N-alpha-acetyltransferase 15, NatA auxiliary subunit (Naa15) in Mus musculus (entries 1 to 191 of 383)

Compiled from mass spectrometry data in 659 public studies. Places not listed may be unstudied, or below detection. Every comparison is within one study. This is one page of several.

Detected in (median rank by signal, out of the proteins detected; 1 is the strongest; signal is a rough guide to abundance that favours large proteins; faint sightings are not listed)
ML-1 cells	#80 of 7000 (1 study)
B16 cells	#150 of 5600 (1 study)
MH22a cells	#160 of 6300 (1 study)
N9 microglia	#190 of 6300 (1 study)
lymph node T cells	#200 of 7000 (1 study)
NSC-34 cells	#190 of 6300 (1 study)
E0771 cells	#190 of 6000 (1 study)
LLC cells	#200 of 5500 (1 study)
cortical astrocytes	#260 of 6500 (1 study)
Th2 cells	#280 of 7200 (2 studies, 180 to 370)
B16-F10 cells	#320 of 7400 (1 study)
anterior presomitic mesoderm	#340 of 7500 (1 study)
somites	#380 of 7500 (1 study)
embryo head	#380 of 7400 (1 study)
posterior presomitic mesoderm	#380 of 7400 (1 study)
activated CD4+ T cells	#300 of 4600 (2 studies, 290 to 320)
neocortex	#340 of 5100 (1 study)
lens	#270 of 3100 (2 studies, 260 to 270)
head	#370 of 5800 (1 study)
lung fibroblasts	#420 of 7100 (1 study)
reticulocytes	#230 of 2000 (1 study)
cortical neurons (Mus musculus with West Nile virus)	#360 of 4800 (1 study)
spinal cord stem cell cultures	#380 of 4900 (1 study)
LM3 cells	#420 of 5800 (1 study)
blood progenitor cells	#520 of 8300 (1 study)
fibroblasts	#460 of 6400 (2 studies, 420 to 500)
Ba/F3 cells	#430 of 4900 (3 studies, 390 to 740)
T-cell blasts	#400 of 4100 (1 study)
lens fiber cells	#300 of 2300 (1 study)
activated splenocytes	#450 of 5000 (1 study)
spermatocytes	#530 of 7000 (1 study)
muscle satellite cells	#340 of 2700 (1 study)
Th17 cells	#450 of 4600 (2 studies, 190 to 720)
T cells	#520 of 6100 (3 studies, 250 to 520)
spinal cord neural stem cells	#490 of 5400 (1 study)
gastruloids	#480 of 5000 (1 study)
KPK cells	#420 of 3700 (1 study)
lung tumor	#490 of 5000 (2 studies, 460 to 520)
retinal progenitor cells	#490 of 4700 (1 study)
diaphragm	#560 of 6100 (1 study)
spermatogonia	#570 of 5900 (2 studies, 430 to 700)
induced regulatory T cells	#460 of 3800 (1 study)
bone marrow pro/pre-B cells	#490 of 4200 (1 study)
thalamus	#750 of 8800 (1 study)
activated B cells	#710 of 7800 (2 studies, 570 to 860)
preosteoclasts	#610 of 5600 (1 study)
liver sinusoidal endothelial cells	#670 of 6500 (1 study)
CGR8 cells	#660 of 6000 (1 study)
neuroblastoma tumor	#770 of 8200 (2 studies, 730 to 820)
MPC3 cells	#450 of 2500 (1 study)
MutuDC cells	#720 of 6400 (1 study)
cytotoxic T cells	#730 of 6600 (5 studies, 440 to 750)
bone marrow inflammatory monocytes	#740 of 6700 (1 study)
preCFU-E bone marrow progenitors	#600 of 4400 (1 study)
gastric epithelial cells	#610 of 4400 (1 study)
Hoxb8-FL cells	#480 of 2600 (1 study)
preMegE bone marrow progenitors	#610 of 4200 (1 study)
embryonic stem cells	#660 of 5000 (25 studies, middle half 480 to 790)
visceral adipose tissue	#910 of 8700 (1 study)
subcutaneous adipose tissue	#930 of 8700 (1 study)
Pfa1 cells	#640 of 4100 (1 study)
skin fibroblasts	#730 of 5400 (1 study)
pluripotent stem cells	#840 of 7000 (1 study)
cancer-associated fibroblasts	#740 of 5500 (1 study)
iKras PDAC cells	#720 of 5100 (1 study)
MIN6 cells	#770 of 5600 (2 studies, 720 to 820)
tail tendon	#500 of 2300 (1 study)
immortalized macrophages	#620 of 3400 (2 studies, 360 to 870)
IMG microglial cells	#930 of 7700 (2 studies, 920 to 930)
thymus	#940 of 7800 (3 studies, 420 to 1000)
kidney medullary cells	#700 of 4200 (1 study)
blood myeloid cells	#840 of 6000 (1 study)
mIMCD-3 cells	#780 of 5100 (2 studies, 420 to 1100)
MEF cells	#800 of 5100 (1 study)
hepatoma cells	#1000 of 8600 (1 study)
lung tumor-derived cells	#480 of 1800 (1 study)
small cell lung cancer cells	#860 of 5700 (1 study)
dorsal root ganglion	#1000 of 7900 (3 studies, 580 to 1700)
AML cells	#860 of 5600 (1 study)
embryonic fibroblasts	#810 of 5000 (25 studies, middle half 600 to 1000)
CLU177 cells	#760 of 4100 (1 study)
NIH-3T3 cells	#840 of 4900 (7 studies, 200 to 2100)
spleen B cells	#940 of 5900 (2 studies, 910 to 980)
primary myoblasts	#880 of 5000 (2 studies, 700 to 1100)
CD8+ T cells	#1000 of 6500 (15 studies, middle half 740 to 1100)
RAW264.7 cells (Mus musculus with Streptococcus suis)	#660 of 2800 (1 study)
KP-1 cells	#760 of 3600 (1 study)
Pfa1 embryonic fibroblasts	#550 of 1900 (1 study)
BV-2 cells	#980 of 6000 (5 studies, 280 to 1400)
testis	#980 of 5900 (7 studies, 350 to 1300)
cortical projection neurons	#480 of 1400 (1 study)
J774A.1 cells	#990 of 5900 (1 study)
C2C12 cells	#1100 of 7200 (1 study)
glomeruli	#1300 of 9700 (1 study)
forebrain	#1100 of 7600 (1 study)
cortical neurons	#910 of 4900 (9 studies, middle half 460 to 1000)
Y1 cells	#770 of 3400 (1 study)
CD4+ T cells	#1000 of 6100 (9 studies, middle half 840 to 1100)
RAW264.7 cells	#960 of 5100 (4 studies, 580 to 1100)
NCU10K cells	#810 of 3600 (1 study)
pericytes	#960 of 5000 (1 study)
bEnd.3 cells	#1000 of 5300 (2 studies, 800 to 1200)
leukemia stem cells	#1100 of 6100 (2 studies, 760 to 1400)
tenocytes	#1100 of 6200 (1 study)
hematopoietic progenitor cells	#1100 of 6600 (1 study)
circle of Willis	#880 of 4000 (1 study)
paw skin	#1200 of 6900 (2 studies, 1100 to 1200)
lung adenocarcinoma cells	#1000 of 5500 (1 study)
BMA3.1A7 cells	#1000 of 5500 (1 study)
spinal cord macrophages	#1300 of 8400 (1 study)
embryonic cerebral cortex	#1100 of 6200 (2 studies, 1000 to 1200)
cardiac endothelial cells	#660 of 2100 (1 study)
neural progenitor cells	#690 of 2400 (3 studies, 510 to 770)
lineage-negative bone marrow cells	#900 of 4000 (1 study)
B cells	#1100 of 6000 (3 studies, 240 to 1200)
pancreatic cancer organoids	#1000 of 5100 (1 study)
pancreatic cancer cells	#1200 of 7100 (1 study)
heart left ventricle	#940 of 4200 (3 studies, 820 to 1300)
bone marrow monocytes	#940 of 4100 (1 study)
natural killer cells	#990 of 4600 (2 studies, 920 to 1100)
spleen	#1200 of 6600 (11 studies, middle half 1100 to 1700)
ileum	#1100 of 6100 (1 study)
podocytes	#1100 of 5500 (2 studies, 600 to 1600)
back skin	#900 of 3600 (1 study)
naive CD4+ T cells	#890 of 3500 (4 studies, 480 to 1000)
AML12 cells	#950 of 3900 (2 studies, 820 to 1100)
colon epithelial cells	#1200 of 5800 (4 studies, 630 to 1600)
gonadal white adipocytes	#1300 of 7600 (1 study)
forebrain excitatory neurons	#1100 of 4700 (1 study)
activated T cells	#740 of 2300 (1 study)
naive CD8+ T cells	#1100 of 4700 (2 studies, 920 to 1200)
colon (Mus musculus with Citrobacter rodentium)	#1100 of 4700 (1 study)
γδT17 cells	#1200 of 6100 (1 study)
bone marrow neutrophils	#1000 of 4000 (3 studies, 920 to 2300)
osteoclasts	#930 of 3400 (1 study)
neural stem cells	#1000 of 4000 (3 studies, 950 to 1300)
prefrontal cortex	#1200 of 5600 (4 studies, 870 to 1500)
bone marrow	#1100 of 4400 (4 studies, 770 to 1400)
embryo	#1200 of 5400 (2 studies, 350 to 2000)
pancreatic epithelial cells	#1200 of 5400 (1 study)
mini-oocytes	#1300 of 6000 (1 study)
jejunum	#1200 of 5400 (3 studies, 1200 to 2600)
cortical cultures (Mus musculus with Human alphaherpesvirus 1)	#1000 of 4100 (1 study)
small intestine epithelium	#1100 of 4200 (2 studies, 560 to 1600)
distal colon	#1300 of 6000 (1 study)
synovial fluid cells	#920 of 3100 (1 study)
ovary	#1400 of 6900 (2 studies, 1100 to 1700)
reprogrammed hepatocytes	#1000 of 3800 (1 study)
round spermatids	#1300 of 6100 (2 studies, 630 to 2000)
immortalized bone marrow-derived macrophages	#1100 of 4400 (5 studies, 600 to 1900)
cardiac outflow tract	#1300 of 6200 (1 study)
proximal colon	#1300 of 5900 (1 study)
saliva	#880 of 2700 (1 study)
inhibitory forebrain neurons	#1000 of 3800 (1 study)
small intestine	#1300 of 6000 (2 studies, 1200 to 1500)
blastocyst	#1100 of 4300 (4 studies, 800 to 2800)
alveolar type 2 cells	#1100 of 3700 (1 study)
Neuro-2a cells	#1500 of 6900 (3 studies, 1400 to 3300)
midbrain	#1300 of 5100 (1 study)
left atrium	#1300 of 5300 (2 studies, 1300 to 1400)
cultured hippocampal neurons	#1200 of 4400 (1 study)
hepatocytes	#1300 of 4900 (4 studies, 910 to 3700)
hippocampal neurons	#1600 of 7300 (2 studies, 1100 to 2000)
primary neurons	#1800 of 9200 (1 study)
macrophages	#1400 of 5500 (2 studies, 1200 to 1500)
muscle stem cells	#1400 of 5900 (2 studies, 700 to 2100)
cardiomyocytes	#1200 of 3900 (2 studies)
cerebellum	#1500 of 6000 (7 studies, 360 to 2700)
alveolar macrophages	#1200 of 4000 (1 study)
bone marrow-derived macrophages	#1300 of 5100 (11 studies, middle half 630 to 1400)
hippocampal CA pyramidal cell layer	#1200 of 3800 (1 study)
right atrium	#1400 of 5500 (2 studies)
Hoxb8 progenitor cells	#1300 of 4800 (1 study)
peritoneal exudate cells	#1300 of 4700 (1 study)
cortical thymic epithelial cells	#1000 of 2900 (1 study)
blood basophils	#1200 of 3700 (1 study)
liver endothelial cells	#1200 of 4100 (1 study)
neural retina	#1600 of 6200 (2 studies, 1300 to 1800)
calvarial osteoblasts	#1400 of 4800 (1 study)
kidney glomerulus	#1900 of 8800 (1 study)
cortical cultures	#1300 of 4200 (1 study)
Paneth cells	#1300 of 4600 (1 study)
TtT/GF cells	#890 of 2000 (1 study)
skin	#1000 of 2700 (3 studies, 250 to 1200)
granulosa cells	#1200 of 3200 (1 study)
left ventricle	#1400 of 4800 (5 studies, 1300 to 1600)
hepatocellular carcinoma tumor	#680 of 1100 (1 study)
cultured microglia	#1700 of 7000 (1 study)
brain	#1500 of 5600 (35 studies, middle half 1000 to 2100)
pre-B cells	#1100 of 3000 (2 studies, 470 to 1800)
Paneth cells (Mus musculus with Salmonella enterica)	#1400 of 4600 (1 study)